Bos taurus PDIA3 (Protein disulfide-isomerase A3)

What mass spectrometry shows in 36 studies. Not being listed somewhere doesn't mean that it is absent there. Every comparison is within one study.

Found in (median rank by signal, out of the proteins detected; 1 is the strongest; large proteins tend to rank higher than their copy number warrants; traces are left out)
  testis [#3 of 4400 (1 study)]
  4-6 cell embryo [#9 of 1600 (1 study)]
  8-12 cell embryo [#12 of 1600 (1 study)]
  anterior pituitary [#20 of 3800 (1 study)]
  embryo [#15 of 1700 (1 study)]
  oocytes [#10 of 700 (2 studies, 9 to 12)]
  corpus luteum [#17 of 1700 (1 study)]
  submandibular gland [#27 of 3100 (1 study)]
  cumulus cells [#23 of 2100 (1 study)]
  arcuate nucleus [#34 of 4300 (1 study)]
  blastocyst [#34 of 2200 (2 studies, 27 to 42)]
  granulosa cells [#51 of 4100 (1 study)]
  endometrial epithelial cells [#34 of 1700 (1 study)]
  MDBK cells [#60 of 3100 (1 study)]
  MDBK cells (Bos taurus with Caprine alphaherpesvirus 1) [#60 of 3100 (1 study)]
  rumen epithelium [#92 of 3000 (1 study)]
  kidney [#140 of 5200 (1 study)]
  myoblasts [#270 of 4800 (1 study)]
  milk somatic cells [#170 of 1500 (1 study)]
  cerebral cortex [#220 of 1200 (1 study)]
  milk (Bos mutus with Bos taurus) [#160 of 410 (1 study)]
  milk [#170 of 410 (1 study)]
  skeletal muscle [#310 of 940 (1 study)]
  longissimus thoracis muscle [#370 of 600 (1 study)]
  sperm [#840 of 1700 (3 studies, 570 to 1400)]
  vitreous humor [#770 of 1200 (1 study)]

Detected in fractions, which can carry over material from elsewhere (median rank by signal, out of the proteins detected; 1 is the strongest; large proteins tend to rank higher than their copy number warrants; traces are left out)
  ovarian medulla, decellularized extracellular matrix [#81 of 2200 (1 study)]
  endometrium, decellularized extracellular matrix [#90 of 1900 (1 study)]
  ovarian cortex, decellularized extracellular matrix [#110 of 1900 (1 study)]
  oviduct, decellularized extracellular matrix [#140 of 2500 (1 study)]
  articular cartilage, culture medium [#61 of 470 (1 study)]
  bone, guanidine HCl extract [#73 of 620 (1 study)]
  rod outer segments, membranes [#170 of 2900 (1 study)]
  BL20 cells, extracellular vesicles (Bos taurus with Theileria annulata) [#110 of 810 (1 study)]
  liver, membranes [#130 of 1000 (1 study)]
  heart, mitochondria [#340 of 3500 (1 study)]
  uterine fluid, extracellular vesicles [#500 of 2100 (1 study)]
  seminal plasma, extracellular vesicles [#510 of 1800 (1 study)]

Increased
  culture medium of knee articular cartilage explants from 1-2-week-old calves | injury plus cytokines vs untreated | 1.5× (n=3)
  small extracellular vesicles isolated by ultracentrifugation from foetal bovine serum | heat inactivation after EV depletion vs no heat inactivation | 4× (n=3)
  small extracellular vesicles isolated by ultracentrifugation from foetal bovine serum | heat inactivation after EV depletion vs heat inactivation before EV depletion | 2.1× (n=3)

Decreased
  corpus luteum of German Fleckvieh dairy cows | pregnancy month >7 vs month 1-2 | 1.5× (n=8)

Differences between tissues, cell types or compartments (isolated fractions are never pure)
  insoluble fraction of lens cortex fiber cells from bovine lenses | outer cortex region 1 vs outer cortex region 2 | 5.4× higher (n=4)
  soluble fraction of lens cortex fiber cells from bovine lenses | outer cortex region 1 vs outer cortex region 2 | 2.7× higher (n=4)